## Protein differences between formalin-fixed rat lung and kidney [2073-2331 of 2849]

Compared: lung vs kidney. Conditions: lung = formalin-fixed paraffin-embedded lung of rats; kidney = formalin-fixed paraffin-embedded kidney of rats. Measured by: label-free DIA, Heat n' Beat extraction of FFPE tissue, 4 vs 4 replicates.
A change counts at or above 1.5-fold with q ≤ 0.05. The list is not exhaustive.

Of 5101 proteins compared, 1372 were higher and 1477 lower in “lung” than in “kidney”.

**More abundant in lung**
Ano10 (Anoctamin): 1.9x, 4/4 agree, q=0.0002; Sun1 (Sad1 and UNC84 domain containing 1): 1.9x, 4/4 agree, q=4e-05; Casp9 (Caspase-9): 1.9x, 3/3 agree, q=0.006; Gnaq: 1.9x, 4/4 agree, q=8e-09; Septin2 (Septin-2): 1.9x, 4/4 agree, q=2e-08; Calu (Calumenin): 1.9x, 4/4 agree, q=2e-07; Wdr18 (WD repeat-containing protein 18): 1.9x, 4/4 agree, q=0.0003; Map2k1 (Dual specificity mitogen-activated protein kinase kinase 1): 1.9x, 4/4 agree, q=5e-06; Prdx4 (Peroxiredoxin-4): 1.9x, 4/4 agree, q=3e-05; Sfr1 (Swi5-dependent recombination DNA repair protein 1 homolog): 1.9x, 4/4 agree, q=0.0002; Pnp (Purine nucleoside phosphorylase): 1.9x, 4/4 agree, q=5e-07; Jpt1 (Jupiter microtubule associated homolog 1): 1.9x, 4/4 agree, q=0.004; Serpinc1 (Serpin family C member 1): 1.9x, 4/4 agree, q=4e-07; Reps2 (RALBP1 associated Eps domain containing 2): 1.9x, 4/4 agree, q=0.0007; Smarca2 (SWI/SNF related, matrix associated, actin dependent regulator of chromatin, subfamily a, member 2): 1.9x, 4/4 agree, q=9e-05; Cetn2 (Centrin 2): 1.9x, 4/4 agree, q=0.02; Prdx6: 1.9x, 4/4 agree, q=1e-06; Nelfe (Negative elongation factor E): 1.9x, 4/4 agree, q=0.0007; Q00728 (Histone H2A type 4): 1.9x, 4/4 agree, q=0.0002; Prkcz (Protein kinase C zeta type): 1.9x, 4/4 agree, q=0.0007; Bst1 (ADP-ribosyl cyclase/cyclic ADP-ribose hydrolase 2): 1.9x, 4/4 agree, q=0.0006; Rras (Ras-related protein R-Ras): 1.9x, 4/4 agree, q=1e-06; Rhog (Rho-related GTP-binding protein RhoG): 1.9x, 4/4 agree, q=2e-07.
Mif4gd (MIF4G domain-containing protein): 1.9x, 4/4 agree, q=5e-05; Tox4: 1.9x, 4/4 agree, q=0.002; Dhx38 (RNA helicase): 1.9x, 4/4 agree, q=0.005; Git2 (ARF GTPase-activating protein GIT2): 1.9x, 4/4 agree, q=0.0003; Eng (Endoglin): 1.9x, 4/4 agree, q=3e-06; Zc3hav1 (Zinc finger CCCH-type antiviral protein 1): 1.9x, 4/4 agree, q=4e-05; Sh3kbp1 (SH3 domain-containing kinase-binding protein 1): 1.9x, 4/4 agree, q=0.0001; Rock2 (Rho-associated protein kinase): 1.9x, 4/4 agree, q=3e-07; Pir (Pirin): 1.9x, 4/4 agree, q=9e-06; Prpf40b (Pre-mRNA-processing factor 40 homolog B): 1.9x, 4/4 agree, q=0.0003; Scarb2 (Lysosome membrane protein 2): 1.9x, 4/4 agree, q=2e-06; Cyb5r3 (NADH-cytochrome b5 reductase 3): 1.8x, 4/4 agree, q=3e-07; Ipo5 (Importin 5): 1.8x, 4/4 agree, q=4e-08; Erh (Enhancer of rudimentary homolog): 1.8x, 4/4 agree, q=2e-06; Cd59 (CD59 glycoprotein): 1.8x, 4/4 agree, q=9e-07; Smchd1 (Structural maintenance of chromosomes flexible hinge domain containing 1): 1.8x, 4/4 agree, q=0.0009; Pcmt1 (Protein-L-isoaspartate(D-aspartate) O-methyltransferase): 1.8x, 4/4 agree, q=1e-06; Arhgef7 (Rho guanine nucleotide exchange factor 7): 1.8x, 4/4 agree, q=2e-05; Dock7 (Dedicator of cytokinesis 7): 1.8x, 4/4 agree, q=0.0001; Ranbp1 (RAN binding protein 1): 1.8x, 4/4 agree, q=1e-08; Rac1 (Ras-related C3 botulinum toxin substrate 1): 1.8x, 4/4 agree, q=9e-09; Cast (Calpastatin): 1.8x, 4/4 agree, q=2e-07; Rad23a (UV excision repair protein RAD23): 1.8x, 4/4 agree, q=3e-06.
Tmpo: 1.8x, 4/4 agree, q=3e-07; Cdc42 (Cell division control protein 42 homolog): 1.8x, 4/4 agree, q=1e-07; Cpsf4 (Cleavage and polyadenylation specificity factor subunit 4): 1.8x, 4/4 agree, q=0.0008; Baz1b (Tyrosine-protein kinase BAZ1B): 1.8x, 4/4 agree, q=0.01; Stn1 (CST complex subunit STN1): 1.8x, 4/4 agree, q=0.003; Ppp1r14b (Protein phosphatase 1 regulatory subunit 14B): 1.8x, 4/4 agree, q=0.0005; Smc3 (Structural maintenance of chromosomes protein): 1.8x, 4/4 agree, q=2e-07; Mboat7 (Leukocyte receptor cluster member 4): 1.8x, 4/4 agree, q=0.002; Pygm (Alpha-1,4 glucan phosphorylase): 1.8x, 4/4 agree, q=5e-07; Itpr3 (Inositol 1,4,5-trisphosphate-gated calcium channel ITPR3): 1.8x, 4/4 agree, q=0.03; Ostf1 (Osteoclast-stimulating factor 1): 1.8x, 4/4 agree, q=6e-07; Mrc2 (C-type mannose receptor 2): 1.8x, 4/4 agree, q=1e-05; Map1a (Microtubule-associated protein 1A): 1.8x, 4/4 agree, q=0.04; H1f2 (H1.2 linker histone, cluster member): 1.8x, 4/4 agree, q=5e-08; Grb2 (Growth factor receptor-bound protein 2): 1.8x, 4/4 agree, q=1e-07; Ppfibp1 (PPFIA binding protein 1): 1.8x, 4/4 agree, q=0.0003; Pold2 (DNA polymerase delta subunit 2): 1.8x, 4/4 agree, q=0.0002; Elmo2 (Engulfment and cell motility 2): 1.8x, 4/4 agree, q=3e-05; Psme1 (Proteasome activator complex subunit 1): 1.8x, 4/4 agree, q=5e-08; Pds5a (Sister chromatid cohesion protein PDS5 homolog A): 1.8x, 4/4 agree, q=5e-05; Rap1b (Ras-related protein Rap-1b): 1.8x, 4/4 agree, q=1e-06; Aplp2 (Amyloid beta precursor like protein 2): 1.8x, 4/4 agree, q=0.0007; Zfp512 (Zinc finger protein 512): 1.8x, 4/4 agree, q=1e-05.
Rab28 (Ras-related protein Rab-28): 1.8x, 4/4 agree, q=0.005; Dnai1 (Dynein axonemal intermediate chain 1): 1.8x, 4/4 agree, q=0.0001; Dnajc9 (DnaJ heat shock protein family (Hsp40) member C9): 1.8x, 4/4 agree, q=8e-05; Eif2ak2 (Interferon-induced, double-stranded RNA-activated protein kinase): 1.8x, 4/4 agree, q=5e-06; Cald1 (Caldesmon 1): 1.8x, 4/4 agree, q=7e-07; Ubtf (Nucleolar transcription factor 1): 1.8x, 4/4 agree, q=0.001; Tut1 (Speckle targeted PIP5K1A-regulated poly(A) polymerase): 1.8x, 4/4 agree, q=0.02; Ctnna1 (Catenin alpha-1): 1.8x, 4/4 agree, q=1e-08; Hspa1a (Heat shock 70 kDa protein 1A): 1.8x, 4/4 agree, q=1e-07; Stk38 (non-specific serine/threonine protein kinase): 1.8x, 4/4 agree, q=0.0004; Sec11a (Signal peptidase complex catalytic subunit SEC11A): 1.8x, 4/4 agree, q=0.02; Phldb1 (Pleckstrin homology-like domain family B member 1): 1.8x, 4/4 agree, q=0.0002; Rpa1 (Replication protein A subunit): 1.8x, 4/4 agree, q=3e-05; Strip1: 1.8x, 4/4 agree, q=0.0009; Mrgbp (MRG domain binding protein): 1.8x, 3/3 agree, q=0.01; Tnnc2 (Troponin C, skeletal muscle): 1.8x, 4/4 agree, q=1e-07; Ppig (Peptidyl-prolyl cis-trans isomerase G): 1.8x, 4/4 agree, q=7e-06; Dnaaf5 (Dynein, axonemal, assembly factor 5): 1.8x, 4/4 agree, q=4e-05; Dnajb6: 1.8x, 4/4 agree, q=5e-05; Rig1 (RNA helicase): 1.8x, 4/4 agree, q=1e-05; Lama5 (Laminin subunit alpha-5): 1.8x, 4/4 agree, q=3e-08; H4f3 (H1.3 linker histone, cluster member): 1.8x, 4/4 agree, q=2e-05; Rasa1 (Ras GTPase-activating protein 1): 1.8x, 4/4 agree, q=4e-05.
Tmpo (Solute carrier family 25 member 3): 1.8x, 4/4 agree, q=4e-06; Bptf (Bromodomain PHD finger transcription factor): 1.8x, 2/2 agree, q=0.03; Hmgn5 (High mobility group nucleosome-binding domain-containing protein 5): 1.8x, 4/4 agree, q=1e-05; Gsdmd (Gasdermin D): 1.8x, 4/4 agree, q=5e-05; Pald1 (Paladin): 1.7x, 4/4 agree, q=0.0003; Numa1 (Nuclear mitotic apparatus protein 1): 1.7x, 4/4 agree, q=1e-07; Ptpn6 (Tyrosine-protein phosphatase non-receptor type): 1.7x, 4/4 agree, q=3e-07; Dr1 (Protein Dr1): 1.7x, 4/4 agree, q=0.0002; Gnl3 (Guanine nucleotide-binding protein-like 3): 1.7x, 4/4 agree, q=0.0001; Cfdp1 (Craniofacial development protein 1): 1.7x, 4/4 agree, q=0.0004; Lsm6 (U6 snRNA-associated Sm-like protein LSm6): 1.7x, 4/4 agree, q=0.0001; Map1lc3b (Microtubule-associated protein 1 light chain 3 beta): 1.7x, 4/4 agree, q=4e-05; Lta4h (Leukotriene A-4 hydrolase): 1.7x, 4/4 agree, q=1e-07; Htt: 1.7x, 4/4 agree, q=0.001; Prkcd (Protein kinase C delta type): 1.7x, 4/4 agree, q=7e-05; Hsbp1 (Heat shock factor-binding protein 1): 1.7x, 4/4 agree, q=6e-05; Srsf9 (Serine/arginine-rich splicing factor 9): 1.7x, 4/4 agree, q=0.0003; Csk (Tyrosine-protein kinase CSK): 1.7x, 4/4 agree, q=2e-05; Rilpl1 (RILP-like protein 1): 1.7x, 4/4 agree, q=0.001; Cert1 (Ceramide transfer protein): 1.7x, 4/4 agree, q=5e-06; Akt2 (non-specific serine/threonine protein kinase): 1.7x, 4/4 agree, q=0.009; Snx4 (Sorting nexin-4): 1.7x, 4/4 agree, q=0.0001; Stag2 (Cohesin subunit SA): 1.7x, 4/4 agree, q=0.0005.
Sympk (Symplekin scaffold protein): 1.7x, 4/4 agree, q=0.02; H2bc1 (Histone H2B type 1-A): 1.7x, 4/4 agree, q=2e-06; Lgals3bp (Galectin-3-binding protein): 1.7x, 4/4 agree, q=1e-06; Fnbp1 (Formin-binding protein 1): 1.7x, 4/4 agree, q=3e-05; Erc1 (ELKS/RAB6-interacting/CAST family member 1): 1.7x, 4/4 agree, q=4e-05; Eps15 (Epidermal growth factor receptor pathway substrate 15): 1.7x, 4/4 agree, q=6e-06; Lrrc57 (Leucine-rich repeat-containing protein 57): 1.7x, 4/4 agree, q=0.006; Septin9 (Septin-9): 1.7x, 4/4 agree, q=1e-07; Rps6ka4 (Ribosomal protein S6 kinase): 1.7x, 4/4 agree, q=0.0003; Rnf31: 1.7x, 4/4 agree, q=0.008; Pacs1 (Phosphofurin acidic cluster sorting protein 1): 1.7x, 4/4 agree, q=2e-06; Numb (Protein numb homolog): 1.7x, 4/4 agree, q=7e-06; Selenom (Selenoprotein M): 1.7x, 4/4 agree, q=0.0006; Nmi (N-myc (and STAT) interactor): 1.7x, 4/4 agree, q=3e-05; Ppp2r5d (Serine/threonine-protein phosphatase 2A 56 kDa regulatory subunit): 1.7x, 4/4 agree, q=2e-05.

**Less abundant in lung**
Gla (Alpha-galactosidase): 2.3x, 4/4 agree, q=7e-08; Pfkfb4 (6-phosphofructo-2-kinase/fructose-2,6-bisphosphatase 4): 2.3x, 4/4 agree, q=9e-06; Zfp326 (DBIRD complex subunit ZNF326): 2.3x, 4/4 agree, q=3e-07; Pign (GPI ethanolamine phosphate transferase 1): 2.3x, 2/2 agree, q=0.008; Bcl2l13 (Bcl2-like 13): 2.3x, 4/4 agree, q=2e-06; Rbp4 (Retinol-binding protein 4): 2.3x, 4/4 agree, q=0.0001; Pycr3: 2.3x, 4/4 agree, q=4e-05; Abhd10 (Palmitoyl-protein thioesterase ABHD10, mitochondrial): 2.3x, 4/4 agree, q=0.002; Rhot1 (Mitochondrial Rho GTPase): 2.3x, 4/4 agree, q=1e-07; Tpk1 (Thiamin pyrophosphokinase 1): 2.3x, 4/4 agree, q=7e-06; Gstt2 (Glutathione S-transferase theta-2): 2.3x, 4/4 agree, q=8e-08; Acsf2 (Medium-chain acyl-CoA ligase ACSF2, mitochondrial): 2.2x, 4/4 agree, q=5e-09.
Nlrx1 (NLR family member X1): 2.2x, 4/4 agree, q=5e-07; Bloc1s3 (Biogenesis of lysosome-related organelles complex 1 subunit 3): 2.2x, 4/4 agree, q=1e-07; St13 (Hsc70-interacting protein): 2.2x, 4/4 agree, q=1e-09; Crocc (Ciliary rootlet coiled-coil, rootletin): 2.2x, 4/4 agree, q=2e-05; Abcb6 (ATP-binding cassette sub-family B member 6): 2.2x, 2/2 agree, q=0.004; Rab34 (Ras-related protein Rab-34): 2.2x, 4/4 agree, q=0.0005; Aarsd1 (Alanyl-tRNA editing protein Aarsd1): 2.2x, 4/4 agree, q=3e-07; Glmp (Glycosylated lysosomal membrane protein): 2.2x, 4/4 agree, q=6e-07; Psmb5 (Proteasome subunit beta): 2.2x, 4/4 agree, q=3e-08; Spr (Sepiapterin reductase): 2.2x, 4/4 agree, q=2e-06; Rps6ka1 (Ribosomal protein S6 kinase): 2.2x, 4/4 agree, q=0.01; Pars2 (Probable proline--tRNA ligase, mitochondrial): 2.2x, 2/2 agree, q=0.01.
Mrpl32 (Large ribosomal subunit protein bL32m): 2.2x, 4/4 agree, q=6e-05; Mpi (Mannose-6-phosphate isomerase): 2.2x, 4/4 agree, q=1e-06; Adh1 (Alcohol dehydrogenase 1): 2.2x, 4/4 agree, q=4e-08; Eno2 (Gamma-enolase): 2.2x, 4/4 agree, q=0.001; Slc25a12 (Solute carrier family 25 member 12): 2.2x, 4/4 agree, q=1e-05; Flad1: 2.2x, 4/4 agree, q=5e-06; Qng1 (Queuosine 5'-phosphate N-glycosylase/hydrolase): 2.2x, 4/4 agree, q=5e-07; Gpi (Glucose-6-phosphate isomerase): 2.2x, 4/4 agree, q=2e-08; Hspa8-ps23 (Heat shock protein family A (Hsp70) member 8, pseudogene 23): 2.2x, 4/4 agree, q=1e-07; Sgta (Small glutamine-rich tetratricopeptide repeat-containing protein alpha): 2.2x, 4/4 agree, q=3e-09; Gapdh (Glyceraldehyde-3-phosphate dehydrogenase): 2.2x, 4/4 agree, q=3e-05; Sigirr (Single Ig IL-1-related receptor): 2.2x, 4/4 agree, q=7e-06.
Man2b1 (Alpha-mannosidase): 2.2x, 4/4 agree, q=2e-08; Renbp (N-acylglucosamine 2-epimerase): 2.2x, 4/4 agree, q=6e-07; Mrpl22 (Large ribosomal subunit protein uL22m): 2.2x, 4/4 agree, q=2e-07; Slc8a1 (Sodium/calcium exchanger 1): 2.2x, 2/2 agree, q=0.008; Kif27 (Kinesin-like protein KIF27): 2.2x, 4/4 agree, q=0.02; Slc25a24 (Solute carrier family 25 member 24): 2.2x, 4/4 agree, q=8e-05; Ampd3 (AMP deaminase): 2.1x, 4/4 agree, q=0.03; Pfn2 (Profilin-2): 2.1x, 4/4 agree, q=7e-06; Alad (Delta-aminolevulinic acid dehydratase): 2.1x, 4/4 agree, q=1e-07; Gsta6 (Glutathione S-transferase A6): 2.1x, 4/4 agree, q=3e-05; Ckmt1: 2.1x, 4/4 agree, q=2e-06; Hint1 (Adenosine 5'-monophosphoramidase HINT1): 2.1x, 4/4 agree, q=3e-08.
Pck2 (phosphoenolpyruvate carboxykinase (GTP)): 2.1x, 4/4 agree, q=6e-07; Emc4 (ER membrane protein complex subunit 4): 2.1x, 4/4 agree, q=1e-06; Vdac3 (Non-selective voltage-gated ion channel VDAC3): 2.1x, 4/4 agree, q=1e-07; Gipc2 (PDZ domain-containing protein GIPC2): 2.1x, 4/4 agree, q=6e-06; Elac2 (Zinc phosphodiesterase ELAC protein 2): 2.1x, 4/4 agree, q=2e-05; Psme3ip1: 2.1x, 4/4 agree, q=0.001; G3bp2: 2.1x, 4/4 agree, q=1e-07; Lrba (Lipopolysaccharide-responsive and beige-like anchor protein): 2.1x, 4/4 agree, q=1e-07; Aars1 (Alanine--tRNA ligase, cytoplasmic): 2.1x, 4/4 agree, q=5e-08; Tfcp2: 2.1x, 4/4 agree, q=0.0006; Fis1 (Mitochondrial fission 1 protein): 2.1x, 4/4 agree, q=4e-08; Prodh (Proline dehydrogenase): 2.1x, 3/3 agree, q=0.05.
Cmpk1 (UMP-CMP kinase): 2.1x, 4/4 agree, q=2e-07; Rogdi (Protein rogdi homolog): 2.1x, 4/4 agree, q=0.001; Snap23 (Synaptosomal-associated protein 23): 2.1x, 4/4 agree, q=2e-08; Ovca2: 2.1x, 4/4 agree, q=5e-06; Sphk2: 2.1x, 4/4 agree, q=3e-05; Atad1 (Outer mitochondrial transmembrane helix translocase): 2.1x, 4/4 agree, q=1e-07; Bckdk (Branched-chain alpha-ketoacid dehydrogenase kinase): 2.1x, 4/4 agree, q=1e-07; Pabpc4 (Polyadenylate-binding protein): 2x, 4/4 agree, q=4e-06; Nme3 (Nucleoside diphosphate kinase): 2x, 4/4 agree, q=4e-08; Mindy3 (Ubiquitin carboxyl-terminal hydrolase MINDY): 2x, 4/4 agree, q=0.001; Gphn (Gephyrin): 2x, 4/4 agree, q=2e-08; Slc30a9 (Proton-coupled zinc antiporter SLC30A9, mitochondrial): 2x, 4/4 agree, q=1e-06.
Pde12 (2',5'-phosphodiesterase 12): 2x, 4/4 agree, q=1e-06; Inmt (Indolethylamine N-methyltransferase): 2x, 4/4 agree, q=5e-06; Nfu1: 2x, 4/4 agree, q=1e-05; Hmox2 (Heme oxygenase 2): 2x, 4/4 agree, q=2e-06; Entpd2 (Ectonucleoside triphosphate diphosphohydrolase 2): 2x, 2/2 agree, q=0.02; Acad9 (Complex I assembly factor ACAD9, mitochondrial): 2x, 4/4 agree, q=4e-07; Siae (Sialate O-acetylesterase): 2x, 4/4 agree, q=0.0005; Palm (Paralemmin-1): 2x, 4/4 agree, q=2e-07; Nadk2 (NAD kinase 2, mitochondrial): 2x, 4/4 agree, q=0.0002; Rtcb (RNA-splicing ligase RtcB homolog): 2x, 4/4 agree, q=2e-08; Pip4k2c (Phosphatidylinositol 5-phosphate 4-kinase type-2 gamma): 2x, 4/4 agree, q=0.0002; Prkra (Interferon-inducible double-stranded RNA-dependent protein kinase activator A): 2x, 4/4 agree, q=5e-07.
Fkbp3 (peptidylprolyl isomerase): 2x, 4/4 agree, q=5e-07; Hsph1 (Heat shock protein 105 kDa): 2x, 4/4 agree, q=3e-07; Exoc6 (Exocyst complex component 6): 2x, 4/4 agree, q=2e-05; Pmm2 (Phosphomannomutase): 2x, 4/4 agree, q=2e-07; Chkb (Choline/ethanolamine kinase): 2x, 4/4 agree, q=7e-06; Myg1 (MYG1 exonuclease): 2x, 4/4 agree, q=2e-06; Amfr (E3 ubiquitin-protein ligase AMFR): 2x, 4/4 agree, q=6e-05; Dguok (Deoxyguanosine kinase): 2x, 4/4 agree, q=7e-07; Pigt (Phosphatidylinositol glycan anchor biosynthesis, class T): 2x, 3/3 agree, q=0.002; Atg2a (Autophagy related 2A): 2x, 2/2 agree, q=0.02; Akap1 (A-kinase anchoring protein 1): 2x, 3/3 agree, q=0.004; Psmb7 (Proteasome subunit beta type-7): 2x, 4/4 agree, q=5e-07.
Mtr (Methionine synthase): 2x, 3/3 agree, q=0.01; Dut (Deoxyuridine 5'-triphosphate nucleotidohydrolase): 2x, 4/4 agree, q=2e-06; Crbn (Protein cereblon): 2x, 4/4 agree, q=0.0001; Aftph (Aftiphilin): 2x, 3/3 agree, q=0.03; Tmem205 (Transmembrane protein 205): 2x, 4/4 agree, q=2e-06; Dmxl2 (Dmx-like 2): 2x, 4/4 agree, q=9e-05; Mov10 (RNA helicase): 2x, 4/4 agree, q=3e-06; Pcbd2 (Thioredoxin domain containing 15): 2x, 4/4 agree, q=1e-06; Tyw1 (tRNA 4-demethylwyosine synthase (AdoMet-dependent)): 1.9x, 3/3 agree, q=0.005; Cuta (Protein CutA): 1.9x, 4/4 agree, q=0.005; Rabggta (Geranylgeranyl transferase type-2 subunit alpha): 1.9x, 4/4 agree, q=4e-05; Usp10 (Ubiquitin carboxyl-terminal hydrolase 10): 1.9x, 4/4 agree, q=2e-05.
Wdr81 (WD repeat-containing protein 81): 1.9x, 4/4 agree, q=3e-06; Creld2 (Protein disulfide isomerase Creld2): 1.9x, 3/3 agree, q=9e-05; Aspg (60 kDa lysophospholipase): 1.9x, 4/4 agree, q=5e-05; Sufu (Suppressor of fused homolog): 1.9x, 4/4 agree, q=0.002; Nagk (N-acetyl-D-glucosamine kinase): 1.9x, 4/4 agree, q=1e-06; Rdh14 (Retinol dehydrogenase 14): 1.9x, 4/4 agree, q=4e-05; Ezr (Ezrin): 1.9x, 4/4 agree, q=5e-09; Cyp2d4 (Cytochrome P450 2D4): 1.9x, 4/4 agree, q=0.0002; Rpl37a (Large ribosomal subunit protein eL43): 1.9x, 4/4 agree, q=8e-08; Fbxo21 (F-box protein 21): 1.9x, 2/2 agree, q=0.002; Bag2 (BAG family molecular chaperone regulator 2): 1.9x, 4/4 agree, q=0.008; Umps: 1.9x, 4/4 agree, q=5e-07.
Odr4 (Protein odr-4 homolog): 1.9x, 4/4 agree, q=6e-05; Galnt2 (Polypeptide N-acetylgalactosaminyltransferase): 1.9x, 4/4 agree, q=2e-05; Rab29 (Ras-related protein Rab-7L1): 1.9x, 4/4 agree, q=0.006; Elmo3 (Engulfment and cell motility protein 3): 1.9x, 4/4 agree, q=7e-06; Ncln (BOS complex subunit NCLN): 1.9x, 4/4 agree, q=2e-08; Dcakd (Dephospho-CoA kinase domain-containing protein): 1.9x, 4/4 agree, q=0.02; Eea1 (Early endosome antigen 1): 1.9x, 4/4 agree, q=4e-08; Nedd4l (E3 ubiquitin-protein ligase NEDD4-like): 1.9x, 4/4 agree, q=1e-06; Paics (Bifunctional phosphoribosylaminoimidazole carboxylase/phosphoribosylaminoimidazole succinocarboxamide synthetase): 1.9x, 4/4 agree, q=5e-07.